Cytochrome c oxidase subunit 6C (COX6C), Homo sapiens [P09669] (entries 1 to 259 of 1036)

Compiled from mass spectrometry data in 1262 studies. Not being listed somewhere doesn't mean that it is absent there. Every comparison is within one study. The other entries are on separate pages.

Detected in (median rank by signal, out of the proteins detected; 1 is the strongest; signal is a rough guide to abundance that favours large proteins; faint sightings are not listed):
interventricular septum: #39 of 5400 (1 study)
colon goblet cells: #85 of 6800 (1 study)
kidney tubules: #79 of 5000 (1 study)
myocardium: #62 of 2800 (1 study)
jejunal enterocytes: #100 of 6200 (1 study)
rectal cancer: #110 of 4000 (1 study)
transplanted colon organoids: #120 of 4700 (1 study)
occipital artery: #120 of 4200 (1 study)
sensorimotor cortex: #100 of 3200 (1 study)
KM12C cells: #150 of 6800 (1 study)
right atrium: #140 of 5200 (2 studies, 130 to 150)
left atrium: #150 of 5300 (1 study)
left ventricle: #150 of 5000 (5 studies, 38 to 260)
middle temporal gyrus: #120 of 3200 (1 study)
heart: #120 of 2800 (5 studies, 44 to 600)
Merkel cell carcinoma xenograft tumor (Homo sapiens with Mus musculus): #270 of 11000 (1 study)
substantia nigra: #180 of 4800 (3 studies, 81 to 720)
type 1 skeletal muscle fibers: #120 of 1900 (1 study)
temporal artery: #180 of 4200 (1 study)
KM12SM cells: #230 of 6700 (1 study)
cultured adipocytes: #220 of 6000 (1 study)
NBL-S cells: #180 of 3900 (1 study)
leukemic stem/progenitor cells: #260 of 7800 (1 study)
cerebral cortex: #220 of 5500 (5 studies, 160 to 2800)
CA1 region of hippocampus: #220 of 5300 (1 study)
mobilized peripheral blood CD34+ cells: #280 of 8300 (1 study)
CD4+ CAR-T cells: #220 of 5100 (1 study)
entorhinal cortex: #210 of 4800 (1 study)
medulloblastoma tumor: #290 of 8300 (1 study)
differentiated neural progenitor cells: #260 of 5900 (1 study)
heart left ventricle: #190 of 3100 (5 studies, 110 to 310)
iPSC-derived dopaminergic neurons: #330 of 8800 (1 study)
H1975 cells: #200 of 3000 (1 study)
melanoma tumor: #190 of 2700 (1 study)
perirhinal cortex: #260 of 4900 (1 study)
bone marrow: #230 of 3800 (2 studies, 190 to 280)
temporal cortex: #260 of 4800 (2 studies, 130 to 390)
microglia: #330 of 7200 (1 study)
right ventricle myocardium: #200 of 2600 (1 study)
duodenum: #150 of 1500 (1 study)
colorectal adenoma: #310 of 6300 (2 studies, 300 to 320)
double-positive cells: #300 of 5800 (1 study)
Purkinje cells: #230 of 3400 (1 study)
lung adenocarcinoma cells: #300 of 5600 (3 studies, 290 to 400)
CD8+ CAR-T cells: #320 of 6400 (1 study)
primary hepatocytes: #280 of 4900 (3 studies, 230 to 370)
neurons: #310 of 5800 (1 study)
muscle-tendon tissue: #230 of 3000 (1 study)
thyroid gland: #270 of 4000 (3 studies, 180 to 1000)
OV231 cells: #370 of 7200 (1 study)
skin organoid epidermis: #380 of 7100 (1 study)
valve interstitial cells: #400 of 7600 (1 study)
intestine: #210 of 2200 (1 study)
hippocampal graft (Homo sapiens with Mus musculus): #410 of 7600 (1 study)
stem cell-derived islets: #330 of 4700 (1 study)
cardiac organoids: #350 of 5200 (2 studies, 270 to 420)
hippocampus: #320 of 4200 (3 studies, 210 to 810)
prefrontal cortex: #350 of 5000 (2 studies, 170 to 530)
exocrine pancreas: #380 of 5800 (2 studies, 280 to 480)
BLM cells: #440 of 7700 (1 study)
pancreatic stroma: #370 of 5300 (1 study)
SK-N-BE(2)-C cells: #350 of 4700 (1 study)
SK-MEL-2 cells: #420 of 6600 (1 study)
brain endothelial cells: #480 of 8500 (1 study)
intervertebral disc (Homo sapiens with Mycobacterium tuberculosis): #190 of 1400 (1 study)
kidney endothelial cells: #490 of 8500 (1 study)
left atrial appendage: #250 of 2200 (1 study)
anterior lens capsule: #390 of 5500 (1 study)
lung endothelial cells: #490 of 8500 (1 study)
skeletal muscle: #240 of 2000 (16 studies, middle half 160 to 360)
intestinal organoid monolayers (Homo sapiens with microbial community): #430 of 6300 (1 study)
HCC1937 cells: #350 of 4100 (1 study)
terminal ileum: #220 of 1500 (1 study)
left ventricle myocardium: #290 of 2700 (3 studies, 210 to 320)
patient-derived tumoroids: #460 of 6600 (1 study)
NCI-H2030 cells: #450 of 6200 (1 study)
prostate cancer organoids: #480 of 7100 (1 study)
colon: #350 of 3500 (10 studies, middle half 260 to 630)
liver endothelial cells: #540 of 8400 (1 study)
liver metastasis: #500 of 7000 (1 study)
endothelial colony forming cells: #550 of 8300 (1 study)
type 2 skeletal muscle fibers: #260 of 1900 (1 study)
PEO1 cells: #480 of 6300 (1 study)
AML cells: #480 of 6000 (3 studies, 380 to 680)
parietal cortex: #380 of 3700 (1 study)
head and neck squamous cell carcinoma tumor: #600 of 9200 (1 study)
cardiac endothelial cells: #580 of 8400 (1 study)
CD4+CCR6+ T cells: #450 of 5000 (1 study)
hepatocyte spheroids: #360 of 3200 (3 studies, 310 to 780)
ascending colon: #300 of 2300 (1 study)
NCI-H1975 cells: #570 of 7900 (1 study)
intermediate monocytes: #410 of 4100 (1 study)
KM12 cells: #480 of 5500 (2 studies, 340 to 620)
A431 cells: #510 of 6200 (4 studies, 240 to 830)
BEAS-2B cells: #460 of 5100 (2 studies, 420 to 510)
jejunal mucosa: #520 of 6400 (1 study)
skeletal muscle fibers: #310 of 2300 (6 studies, 90 to 830)
pancreatic ductal adenocarcinoma xenograft (Homo sapiens with Mus musculus): #350 of 2800 (1 study)
cerebellar cortex: #260 of 1500 (1 study)
occipital cortex: #410 of 3800 (1 study)
trophectoderm-like cells: #630 of 8600 (1 study)
HepaRG cells: #320 of 2200 (3 studies, 170 to 410)
jejunum: #87 of 160 (1 study)
pericytes (Homo sapiens with Severe acute respiratory syndrome coronavirus 2): #550 of 6500 (1 study)
glioblastoma primary cells: #380 of 3200 (1 study)
liver spheroids: #420 of 3700 (2 studies, 310 to 530)
proximal colon: #270 of 1600 (1 study)
MKN45 cells: #350 of 2400 (1 study)
induced neurons: #540 of 5900 (5 studies, 310 to 2800)
small intestine epithelium: #210 of 890 (1 study)
LPS141 cells: #580 of 6600 (1 study)
iPSC-derived macrophages: #530 of 5300 (3 studies, 370 to 600)
NUGC-4 cells: #350 of 2300 (1 study)
QBI-293 cells: #610 of 7000 (1 study)
monocyte-derived macrophages: #520 of 5000 (8 studies, middle half 410 to 710)
distal colon: #290 of 1600 (1 study)
skin tumor: #600 of 6500 (1 study)
gastric cancer cell lines: #650 of 7500 (1 study)
adrenal gland: #600 of 6300 (3 studies, 430 to 840)
SK-MEL-147 cells: #680 of 8000 (1 study)
stratum corneum: #450 of 3500 (1 study)
Calu-3 cells: #660 of 7400 (2 studies, 610 to 720)
esophageal epithelium: #390 of 2500 (1 study)
liver: #540 of 4900 (15 studies, middle half 370 to 920)
bone marrow plasma cells: #550 of 4900 (2 studies, 440 to 660)
dorsolateral prefrontal cortex: #420 of 2800 (1 study)
esophagus: #530 of 4600 (4 studies, 240 to 1000)
CuFi-5 cells: #480 of 3700 (1 study)
thrombus: #380 of 2300 (1 study)
hESC-derived organoids: #680 of 7200 (1 study)
SNU-387 cells: #640 of 6300 (2 studies, 570 to 710)
H1944 cells: #420 of 2700 (1 study)
iPSC-derived cardiomyocytes: #550 of 4600 (6 studies, 100 to 710)
VL-17A cells: #650 of 6100 (1 study)
imBMEP-A cells: #500 of 3500 (1 study)
blood outgrowth endothelial cells: #770 of 8300 (1 study)
prostate cancer cells: #710 of 7100 (3 studies, 220 to 1100)
brain parenchyma: #200 of 570 (1 study)
Expi293F cells: #500 of 3400 (1 study)
SCC-25 cells: #490 of 3300 (1 study)
white matter: #440 of 2600 (5 studies, 350 to 1600)
bile duct: #580 of 4600 (1 study)
placental villi (Homo sapiens with Zika virus): #490 of 3200 (1 study)
DKFZ-BT66 cells: #650 of 5700 (1 study)
DKFZ-BT40 cells: #650 of 5600 (1 study)
BE(2)-C cells: #640 of 5400 (2 studies, 460 to 820)
Ishikawa cells: #720 of 6800 (1 study)
cerebellum: #530 of 3700 (5 studies, 280 to 1100)
thoracic aorta: #720 of 6800 (1 study)
proximal tubular epithelial cells: #690 of 6400 (1 study)
MCF10A cells: #650 of 5600 (9 studies, middle half 600 to 1000)
pericytes (Homo sapiens with Human immunodeficiency virus 1 with Severe acute respiratory syndrome coronavirus 2): #700 of 6500 (1 study)
Huh7 cells (Homo sapiens with SARS coronavirus): #710 of 6500 (1 study)
placental villi: #500 of 3200 (1 study)
iPSC-derived midbrain dopaminergic neurons: #730 of 6800 (2 studies, 160 to 1300)
SK-MEL-239 cells: #610 of 4700 (1 study)
osteoblasts: #750 of 7100 (1 study)
amniotic fluid cells: #470 of 2700 (1 study)
lung airway cells: #350 of 1500 (1 study)
iPSC-derived cardioids: #620 of 4600 (1 study)
SD-1 cells: #700 of 5700 (1 study)
brain: #630 of 4700 (5 studies, 280 to 1600)
retina: #590 of 4100 (2 studies, 540 to 650)
HEK293 Flp-In cells: #850 of 8400 (1 study)
HSC-6 cells: #530 of 3200 (1 study)
myotubes: #560 of 3700 (2 studies, 38 to 1100)
KM12L4a cells: #700 of 5600 (1 study)
hematopoietic stem cells: #550 of 3500 (1 study)
gastric tumor tissue immune cells: #380 of 1600 (1 study)
teratoma: #550 of 3400 (1 study)
T-ALL cells: #660 of 4800 (2 studies, 620 to 690)
THP-1 cells (Homo sapiens with Semliki Forest virus): #670 of 4900 (1 study)
cardiac microtissue: #550 of 3300 (1 study)
PC-3 cells: #790 of 6900 (7 studies, 200 to 1900)
induced hepatocytes: #740 of 5900 (1 study)
stem cell-derived cardiomyocyte aggregates: #610 of 4000 (1 study)
B-ALL cells: #420 of 1800 (1 study)
NCI-H292 cells: #750 of 6000 (1 study)
sperm: #500 of 2600 (9 studies, middle half 180 to 1100)
EA.hy926 cells: #870 of 7900 (2 studies, 660 to 1100)
DAOY cells: #760 of 5900 (2 studies, 330 to 1200)
kidney cortex: #680 of 4600 (2 studies, 350 to 1000)
hepatocytes: #590 of 3500 (7 studies, 200 to 1000)
melanoma: #780 of 6100 (2 studies, 470 to 1100)
brainstem: #630 of 4000 (1 study)
pericytes: #810 of 6500 (1 study)
HEL cells: #740 of 5500 (1 study)
telencephalic organoids: #780 of 5900 (1 study)
T cells: #640 of 4000 (7 studies, 260 to 1400)
medulloblastoma: #900 of 7700 (2 studies, 270 to 1500)
LUHMES cells: #700 of 4700 (2 studies, 500 to 900)
CD4+ T cells: #740 of 5200 (4 studies, 250 to 1400)
MEG-01 cells: #880 of 7300 (2 studies, 710 to 1000)
OV81.2 cells: #870 of 7200 (1 study)
kidney: #540 of 2700 (10 studies, middle half 340 to 750)
Huh7 cells (Homo sapiens with MERS coronavirus): #860 of 6900 (1 study)
right atrial appendage: #660 of 3900 (1 study)
OVCAR-3 cells: #910 of 7300 (3 studies, 600 to 1400)
A549 cells: #850 of 6300 (26 studies, middle half 650 to 1400)
MCF-7 cells: #720 of 4600 (25 studies, middle half 480 to 1200)
pelvis: #790 of 5400 (1 study)
AGS cells: #770 of 5300 (3 studies, 700 to 2600)
SK-HEP-1 cells: #650 of 3600 (1 study)
143B cells: #720 of 4500 (1 study)
LS180 cells: #1100 of 11000 (1 study)
high-grade glioma: #630 of 3500 (2 studies, 510 to 760)
colon mucosa: #620 of 3300 (3 studies, 420 to 1100)
AMO-1 cells: #680 of 3900 (2 studies, 520 to 840)
SK-N-BE(2) cells: #880 of 6600 (2 studies, 350 to 1400)
gingival fibroblasts (Homo sapiens with Human alphaherpesvirus 1): #780 of 5200 (1 study)
VCaP cells: #870 of 6300 (2 studies, 350 to 1400)
T47D cells: #670 of 3800 (5 studies, 270 to 2400)
C3A cells: #650 of 3400 (1 study)
MD55A3 cells: #970 of 7700 (1 study)
cortical plate: #560 of 2600 (1 study)
iPSC-derived podocytes: #650 of 3400 (1 study)
LNCaP cells: #870 of 6100 (6 studies, 360 to 2700)
nasal epithelium ALI culture (Homo sapiens with Severe acute respiratory syndrome coronavirus 2): #730 of 4300 (1 study)
SW1463 cells: #1000 of 8600 (1 study)
peripheral blood leukocytes: #710 of 4100 (1 study)
22Rv1 cells: #800 of 5100 (9 studies, middle half 460 to 970)
astrocytes (Homo sapiens with Human immunodeficiency virus 1 with Severe acute respiratory syndrome coronavirus 2): #840 of 5600 (1 study)
honeycomb cyst airway: #670 of 3500 (1 study)
MOLM-13 cells: #860 of 5800 (3 studies, 360 to 1200)
prostate: #770 of 4700 (2 studies, 190 to 1400)
HFE145 cells: #560 of 2400 (1 study)
HepG2 cells: #900 of 6200 (19 studies, middle half 690 to 1100)
RD cells: #1000 of 7700 (2 studies, 550 to 1500)
astrocytes (Homo sapiens with Severe acute respiratory syndrome coronavirus 2): #860 of 5600 (1 study)
bone marrow mesenchymal stromal cells: #800 of 4800 (2 studies, 540 to 1100)
gastric tumor tissue: #440 of 1500 (1 study)
peripheral blood leukemia cells: #860 of 5600 (3 studies, 700 to 950)
A549-ACE2 cells (Homo sapiens with Severe acute respiratory syndrome-related coronavirus): #870 of 5700 (1 study)
QH cells: #690 of 3500 (1 study)
HaCaT cells: #730 of 3900 (7 studies, 43 to 1700)
HLE-B3 cells: #800 of 4600 (1 study)
OCI-AML2 cells: #850 of 5200 (2 studies, 530 to 1200)
lung alveoli: #480 of 1700 (1 study)
CD3+ T cells: #660 of 3100 (1 study)
intracellular in epithelial cells (Pseudomonas aeruginosa with Homo sapiens): #770 of 4200 (1 study)
SW620 cells: #970 of 6700 (4 studies, 280 to 1600)
adipocytes: #730 of 3700 (2 studies, 350 to 1100)
neural progenitor cells: #960 of 6500 (4 studies, 680 to 1500)
nasal epithelium ALI culture: #780 of 4300 (1 study)
breast tumor: #760 of 4100 (7 studies, 150 to 2700)
HFF-1 cells: #820 of 4700 (4 studies, 560 to 1700)
LGG275 astrocytoma cells: #870 of 5300 (1 study)
MDA-MB-415 cells: #760 of 4000 (1 study)
Jurkat cells: #950 of 6300 (14 studies, middle half 720 to 1500)
HMy2.C1R cells: #1100 of 7700 (1 study)
pancreatic neuroendocrine neoplasm: #1000 of 7000 (1 study)
low-grade serous ovarian carcinoma cell lines: #890 of 5500 (1 study)
KCNR cells: #1100 of 8700 (1 study)
Huh7 cells: #1000 of 7000 (10 studies, middle half 600 to 1300)
ovarian tumor: #1000 of 7300 (3 studies, 670 to 1100)
frontal cortex: #740 of 3700 (5 studies, 240 to 1600)
KMS-34 cells: #840 of 4700 (1 study)
iPSC-derived microglia: #850 of 4800 (4 studies, 310 to 1500)
Huh1 cells: #950 of 5900 (2 studies, 340 to 1600)